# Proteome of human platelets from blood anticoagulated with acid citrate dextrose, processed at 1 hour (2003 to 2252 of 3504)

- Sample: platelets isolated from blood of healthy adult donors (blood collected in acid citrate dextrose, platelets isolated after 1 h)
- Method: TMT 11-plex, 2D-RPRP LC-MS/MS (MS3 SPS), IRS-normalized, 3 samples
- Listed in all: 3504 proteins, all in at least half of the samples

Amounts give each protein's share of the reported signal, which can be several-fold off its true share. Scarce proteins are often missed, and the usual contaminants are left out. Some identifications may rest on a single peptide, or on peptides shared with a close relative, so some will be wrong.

- GSK3B, Glycogen synthase kinase-3 beta: 20 ppm
- GALNT1, Polypeptide N-acetylgalactosaminyltransferase 1: 20 ppm
- TBCD, Tubulin-specific chaperone D: 20 ppm
- OPLAH, 5-oxoprolinase: 20 ppm
- VAMP8, Vesicle-associated membrane protein 8: 20 ppm
- TRAPPC6B, Trafficking protein particle complex subunit 6B: 20 ppm
- HMOX2, Heme oxygenase 2: 20 ppm
- SVIL, Supervillin: 20 ppm
- AP1S1, AP-1 complex subunit sigma-1A: 20 ppm
- SYNE2, Nesprin-2: 20 ppm
- NAA50, N-alpha-acetyltransferase 50: 20 ppm
- EXOC1, Exocyst complex component 1: 20 ppm
- C2CD5, C2 domain-containing protein 5: 19 ppm
- DPM1, Dolichol-phosphate mannosyltransferase subunit 1: 19 ppm
- PLP2, Proteolipid protein 2: 19 ppm
- ATP6V1G1, V-type proton ATPase subunit G 1: 19 ppm
- BPGM, Bisphosphoglycerate mutase: 19 ppm
- SCAMP1, Secretory carrier-associated membrane protein 1: 19 ppm
- DBT, Lipoamide acyltransferase component of branched-chain alpha-keto acid dehydrogenase complex, mitochondrial: 19 ppm
- DMXL1, DmX-like protein 1: 19 ppm
- VAC14, Protein VAC14 homolog: 19 ppm
- RBPMS2, RNA-binding protein with multiple splicing 2: 19 ppm
- SEC61A1, Protein transport protein Sec61 subunit alpha isoform 1: 19 ppm
- SEC24D, Protein transport protein Sec24D: 19 ppm
- LRMDA, Leucine-rich melanocyte differentiation-associated protein: 19 ppm
- WASHC4, WASH complex subunit 4: 19 ppm
- THOP1, Thimet oligopeptidase: 19 ppm
- BAG5, BAG family molecular chaperone regulator 5: 19 ppm
- PRMT5, Protein arginine N-methyltransferase 5: 19 ppm
- TRPC3, Short transient receptor potential channel 3: 19 ppm
- VIPAS39, Spermatogenesis-defective protein 39 homolog: 19 ppm
- RAPGEF2, Rap guanine nucleotide exchange factor 2: 19 ppm
- SKIC8, Superkiller complex protein 8: 19 ppm
- HIF1AN, Hypoxia-inducible factor 1-alpha inhibitor: 19 ppm
- RHOC, Rho-related GTP-binding protein RhoC: 19 ppm
- NUBP1, Cytosolic Fe-S cluster assembly factor NUBP1: 19 ppm
- SYAP1, Synapse-associated protein 1: 19 ppm
- COPE, Coatomer subunit epsilon: 19 ppm
- ILVBL, 2-hydroxyacyl-CoA lyase 2: 19 ppm
- NENF, Neudesin: 19 ppm
- STAT5B, Signal transducer and activator of transcription 5B: 19 ppm
- GNS, N-acetylglucosamine-6-sulfatase: 19 ppm
- CAMK2G, Calcium/calmodulin-dependent protein kinase type II subunit gamma: 19 ppm
- GOSR1, Golgi SNAP receptor complex member 1: 19 ppm
- PDGFC, Platelet-derived growth factor C: 19 ppm
- BIRC6, Dual E2 ubiquitin-conjugating enzyme/E3 ubiquitin-protein ligase BIRC6: 18 ppm
- PUS1, Pseudouridylate synthase 1 homolog: 18 ppm
- NRBP1, Nuclear receptor-binding protein: 18 ppm
- EFEMP1, EGF-containing fibulin-like extracellular matrix protein 1: 18 ppm
- ABCB10, ATP-binding cassette sub-family B member 10, mitochondrial: 18 ppm
- ELAVL1, ELAV-like protein 1: 18 ppm
- PIN1, Peptidyl-prolyl cis-trans isomerase NIMA-interacting 1: 18 ppm
- RNF213, E3 ubiquitin-protein ligase RNF213: 18 ppm
- GSK3A, Glycogen synthase kinase-3 alpha: 18 ppm
- UCHL5, Ubiquitin carboxyl-terminal hydrolase isozyme L5: 18 ppm
- LAMTOR4, Ragulator complex protein LAMTOR4: 18 ppm
- CHSY1, Chondroitin sulfate synthase 1: 18 ppm
- SCYL1, N-terminal kinase-like protein: 18 ppm
- TRIP13, Pachytene checkpoint protein 2 homolog: 18 ppm
- DCAF7, DDB1- and CUL4-associated factor 7: 18 ppm
- VPS33B, Vacuolar protein sorting-associated protein 33B: 18 ppm
- ARPC5L, Actin-related protein 2/3 complex subunit 5-like protein: 18 ppm
- NCK1, SH2/SH3 adapter protein NCK1: 18 ppm
- PRRC2C, Protein PRRC2C: 18 ppm
- HMGB1, High mobility group protein B1: 18 ppm
- NDUFA5, NADH dehydrogenase [ubiquinone] 1 alpha subcomplex subunit 5: 18 ppm
- IGHG3, Immunoglobulin heavy constant gamma 3: 18 ppm
- TMEM126A, Transmembrane protein 126A: 18 ppm
- CLCN7, H(+)/Cl(-) exchange transporter 7: 18 ppm
- ABCD3, ATP-binding cassette sub-family D member 3: 18 ppm
- NDUFB5, NADH dehydrogenase [ubiquinone] 1 beta subcomplex subunit 5, mitochondrial: 18 ppm
- UBXN1, UBX domain-containing protein 1: 18 ppm
- SUCLG2, Succinate--CoA ligase [GDP-forming] subunit beta, mitochondrial: 18 ppm
- CAMK2D, Calcium/calmodulin-dependent protein kinase type II subunit delta: 18 ppm
- WDR26, WD repeat-containing protein 26: 17 ppm
- WASH3P, Putative WAS protein family homolog 3: 17 ppm
- NACA, Nascent polypeptide-associated complex subunit alpha, muscle-specific form: 17 ppm
- ALDH18A1, Delta-1-pyrroline-5-carboxylate synthase: 17 ppm
- SEC23B, Protein transport protein Sec23B: 17 ppm
- TP53I3, Quinone oxidoreductase PIG3: 17 ppm
- SLC16A7, Monocarboxylate transporter 2: 17 ppm
- ANXA1, Annexin A1: 17 ppm
- TMEM41B, Transmembrane protein 41B: 17 ppm
- RILPL2, RILP-like protein 2: 17 ppm
- S100A8, Protein S100-A8: 17 ppm
- PDGFA, Platelet-derived growth factor subunit A: 17 ppm
- EHBP1L1, EH domain-binding protein 1-like protein 1: 17 ppm
- DARS2, Aspartate--tRNA ligase, mitochondrial: 17 ppm
- SHOC2, Leucine-rich repeat protein SHOC-2: 17 ppm
- EMC2, ER membrane protein complex subunit 2: 17 ppm
- TRIM4, E3 ubiquitin-protein ligase TRIM4: 17 ppm
- NDUFA10, NADH dehydrogenase [ubiquinone] 1 alpha subcomplex subunit 10, mitochondrial: 17 ppm
- GOLIM4, Golgi integral membrane protein 4: 17 ppm
- DTX3L, E3 ubiquitin-protein ligase DTX3L: 17 ppm
- TANK, TRAF family member-associated NF-kappa-B activator: 17 ppm
- PGRMC2, Membrane-associated progesterone receptor component 2: 17 ppm
- TGOLN2, Trans-Golgi network integral membrane protein 2: 17 ppm
- PTPN7, Tyrosine-protein phosphatase non-receptor type 7: 17 ppm
- PPP2CA, Serine/threonine-protein phosphatase 2A catalytic subunit alpha isoform: 17 ppm
- NT5DC1, 5'-nucleotidase domain-containing protein 1: 17 ppm
- DDHD2, Triacylglycerol hydrolase DDHD2: 17 ppm
- NUDCD3, NudC domain-containing protein 3: 17 ppm
- RCN1, Reticulocalbin-1: 17 ppm
- MTFR1L, Mitochondrial fission regulator 1-like: 17 ppm
- APOBR, Apolipoprotein B receptor: 17 ppm
- PKN2, Serine/threonine-protein kinase N2: 17 ppm
- HSDL1, Inactive hydroxysteroid dehydrogenase-like protein 1: 17 ppm
- PPOX, Protoporphyrinogen oxidase: 17 ppm
- TOMM40, Mitochondrial import receptor subunit TOM40 homolog: 17 ppm
- ITPRID2, Protein ITPRID2: 17 ppm
- PREB, Guanine nucleotide-exchange factor SEC12: 17 ppm
- ALG5, Dolichyl-phosphate beta-glucosyltransferase: 17 ppm
- PSMB6, Proteasome subunit beta type-6: 17 ppm
- ARFGEF2, Brefeldin A-inhibited guanine nucleotide-exchange protein 2: 17 ppm
- IMPDH2, Inosine-5'-monophosphate dehydrogenase 2: 17 ppm
- RHOT2, Mitochondrial Rho GTPase 2: 17 ppm
- ALDOC, Fructose-bisphosphate aldolase C: 17 ppm
- GNAS, Guanine nucleotide-binding protein G(s) subunit alpha isoforms XLas: 16 ppm
- PRMT2, Protein arginine N-methyltransferase 2: 16 ppm
- ARMC8, Armadillo repeat-containing protein 8: 16 ppm
- PLSCR1, Phospholipid scramblase 1: 16 ppm
- RDH13, Retinol dehydrogenase 13: 16 ppm
- UBXN4, UBX domain-containing protein 4: 16 ppm
- ETHE1, Persulfide dioxygenase ETHE1, mitochondrial: 16 ppm
- PAK4, Serine/threonine-protein kinase PAK 4: 16 ppm
- TXNL4A, Thioredoxin-like protein 4A: 16 ppm
- MAPK8IP3, C-Jun-amino-terminal kinase-interacting protein 3: 16 ppm
- VPS52, Vacuolar protein sorting-associated protein 52 homolog: 16 ppm
- DENND4A, C-myc promoter-binding protein: 16 ppm
- TMED5, Transmembrane emp24 domain-containing protein 5: 16 ppm
- ECI1, Enoyl-CoA delta isomerase 1, mitochondrial: 16 ppm
- CLCN3, H(+)/Cl(-) exchange transporter 3: 16 ppm
- ENOPH1, Enolase-phosphatase E1: 16 ppm
- SLC43A3, Equilibrative nucleobase transporter 1: 16 ppm
- SESTD1, SEC14 domain and spectrin repeat-containing protein 1: 16 ppm
- NECAP2, Adaptin ear-binding coat-associated protein 2: 16 ppm
- SSR4, Translocon-associated protein subunit delta: 16 ppm
- FAM98A, Protein FAM98A: 16 ppm
- PYM1, Partner of Y14 and mago: 16 ppm
- VPS33A, Vacuolar protein sorting-associated protein 33A: 16 ppm
- MICALL1, MICAL-like protein 1: 16 ppm
- TNPO2, Transportin-2: 16 ppm
- ABTB3, Ankyrin repeat- and BTB/POZ domain-containing protein 3: 16 ppm
- NUDT5, ADP-sugar pyrophosphatase: 16 ppm
- VPS51, Vacuolar protein sorting-associated protein 51 homolog: 16 ppm
- ABCB7, Iron-sulfur clusters transporter ABCB7, mitochondrial: 16 ppm
- PIK3R6, Phosphoinositide 3-kinase regulatory subunit 6: 16 ppm
- CAPRIN1, Caprin-1: 16 ppm
- DYNLL2, Dynein light chain 2, cytoplasmic: 16 ppm
- GMFB, Glia maturation factor beta: 16 ppm
- ORM1, Alpha-1-acid glycoprotein 1: 16 ppm
- NEMF, Ribosome quality control complex subunit NEMF: 16 ppm
- BPNT2, Golgi-resident adenosine 3',5'-bisphosphate 3'-phosphatase: 16 ppm
- TRAPPC11, Trafficking protein particle complex subunit 11: 16 ppm
- MAPK3, Mitogen-activated protein kinase 3: 16 ppm
- CERT1, Ceramide transfer protein: 16 ppm
- ACYP1, Acylphosphatase-1: 16 ppm
- PLCB4, 1-phosphatidylinositol 4,5-bisphosphate phosphodiesterase beta-4: 16 ppm
- RPSA, Small ribosomal subunit protein uS2: 16 ppm
- LXN, Latexin: 16 ppm
- CXCL12, Stromal cell-derived factor 1: 16 ppm
- USP4, Ubiquitin carboxyl-terminal hydrolase 4: 16 ppm
- ACSL1, Long-chain-fatty-acid--CoA ligase 1: 16 ppm
- GOLGA2, Golgin subfamily A member 2: 16 ppm
- RPS2, Small ribosomal subunit protein uS5: 16 ppm
- NECTIN2, Nectin-2: 16 ppm
- RAB3C, Ras-related protein Rab-3C: 15 ppm
- SEC13, Protein SEC13 homolog: 15 ppm
- VTI1A, Vesicle transport through interaction with t-SNAREs homolog 1A: 15 ppm
- RNF121, E3 ubiquitin ligase RNF121: 15 ppm
- MFN2, Mitofusin-2: 15 ppm
- SELENOF, Selenoprotein F: 15 ppm
- LRP2, Low-density lipoprotein receptor-related protein 2: 15 ppm
- CUL4B, Cullin-4B: 15 ppm
- STOML2, Stomatin-like protein 2, mitochondrial: 15 ppm
- C7, Complement component C7: 15 ppm
- MRI1, Methylthioribose-1-phosphate isomerase: 15 ppm
- ATG16L1, Autophagy-related protein 16-1: 15 ppm
- CPNE2, Copine-2: 15 ppm
- APOD, Apolipoprotein D: 15 ppm
- PTGR1, Prostaglandin reductase 1: 15 ppm
- CTNNA1, Catenin alpha-1: 15 ppm
- MPI, Mannose-6-phosphate isomerase: 15 ppm
- SERPINF1, Pigment epithelium-derived factor: 15 ppm
- ACAA2, 3-ketoacyl-CoA thiolase, mitochondrial: 15 ppm
- MTMR9, Myotubularin-related protein 9: 15 ppm
- CCDC22, Coiled-coil domain-containing protein 22: 15 ppm
- CARHSP1, Calcium-regulated heat-stable protein 1: 15 ppm
- IFIT5, Interferon-induced protein with tetratricopeptide repeats 5: 15 ppm
- CLASP2, CLIP-associating protein 2: 15 ppm
- GRK2, Beta-adrenergic receptor kinase 1: 15 ppm
- UBR2, E3 ubiquitin-protein ligase UBR2: 15 ppm
- SLC25A40, Mitochondrial glutathione transporter SLC25A40: 15 ppm
- PITRM1, Presequence protease, mitochondrial: 15 ppm
- SLC25A12, Electrogenic aspartate/glutamate antiporter SLC25A12, mitochondrial: 15 ppm
- PMPCB, Mitochondrial-processing peptidase subunit beta: 15 ppm
- PMPCA, Mitochondrial-processing peptidase subunit alpha: 15 ppm
- IGKV3-11, Immunoglobulin kappa variable 3-11: 15 ppm
- MAP4K4, Mitogen-activated protein kinase kinase kinase kinase 4: 15 ppm
- EOGT, EGF domain-specific O-linked N-acetylglucosamine transferase: 15 ppm
- CSNK1A1, Casein kinase I isoform alpha: 15 ppm
- TSTD1, Thiosulfate:glutathione sulfurtransferase: 15 ppm
- PRKD2, Serine/threonine-protein kinase D2: 15 ppm
- CCR4, C-C chemokine receptor type 4: 15 ppm
- RABGGTA, Geranylgeranyl transferase type-2 subunit alpha: 15 ppm
- GNPAT, Dihydroxyacetone phosphate acyltransferase: 15 ppm
- NME3, Nucleoside diphosphate kinase 3: 15 ppm
- LBR, Delta(14)-sterol reductase LBR: 15 ppm
- BABAM2, BRISC and BRCA1-A complex member 2: 14 ppm
- PPAT, Amidophosphoribosyltransferase: 14 ppm
- TXNDC9, Thioredoxin domain-containing protein 9: 14 ppm
- MRPL16, Large ribosomal subunit protein uL16m: 14 ppm
- PLGRKT, Plasminogen receptor (KT): 14 ppm
- DUSP22, Dual specificity protein phosphatase 22: 14 ppm
- ARL1, ADP-ribosylation factor-like protein 1: 14 ppm
- ATXN10, Ataxin-10: 14 ppm
- ARHGAP21, Rho GTPase-activating protein 21: 14 ppm
- DCN, Decorin: 14 ppm
- GMDS, GDP-mannose 4,6 dehydratase: 14 ppm
- MPP7, MAGUK p55 subfamily member 7: 14 ppm
- TUBGCP2, Gamma-tubulin complex component 2: 14 ppm
- RBP4, Retinol-binding protein 4: 14 ppm
- VKORC1L1, Vitamin K epoxide reductase complex subunit 1-like protein 1: 14 ppm
- ARRB2, Beta-arrestin-2: 14 ppm
- F13B, Coagulation factor XIII B chain: 14 ppm
- VPS36, Vacuolar protein-sorting-associated protein 36: 14 ppm
- TOMM34, Mitochondrial import receptor subunit TOM34: 14 ppm
- C1R, Complement C1r subcomponent: 14 ppm
- AASDHPPT, L-aminoadipate-semialdehyde dehydrogenase-phosphopantetheinyl transferase: 14 ppm
- NUDT2, Bis(5'-nucleosyl)-tetraphosphatase [asymmetrical]: 14 ppm
- AGPAT3, 1-acyl-sn-glycerol-3-phosphate acyltransferase gamma: 14 ppm
- KLC4, Kinesin light chain 4: 14 ppm
- AKR1C3, Aldo-keto reductase family 1 member C3: 14 ppm
- CALHM5, Calcium homeostasis modulator protein 5: 14 ppm
- AIMP2, Aminoacyl tRNA synthase complex-interacting multifunctional protein 2: 14 ppm
- LETM1, Mitochondrial proton/calcium exchanger protein: 14 ppm
- DENND4C, DENN domain-containing protein 4C: 14 ppm
- IGKV1-6, Immunoglobulin kappa variable 1-6: 14 ppm
- ATG7, Ubiquitin-like modifier-activating enzyme ATG7: 14 ppm
- DNAJC9, DnaJ homolog subfamily C member 9: 14 ppm
- COX5A, Cytochrome c oxidase subunit 5A, mitochondrial: 14 ppm
- TIA1, Cytotoxic granule associated RNA binding protein TIA1: 14 ppm
- LRCH4, Leucine-rich repeat and calponin homology domain-containing protein 4: 14 ppm
- NPC2, NPC intracellular cholesterol transporter 2: 14 ppm
- QNG1, Queuosine 5'-phosphate N-glycosylase/hydrolase: 14 ppm
- HIBADH, 3-hydroxyisobutyrate dehydrogenase, mitochondrial: 14 ppm
- NUCB1, Nucleobindin-1: 14 ppm
- TIMM44, Mitochondrial import inner membrane translocase subunit TIM44: 14 ppm
- AP4E1, AP-4 complex subunit epsilon-1: 14 ppm
- RIC8A, Chaperone Ric-8A: 14 ppm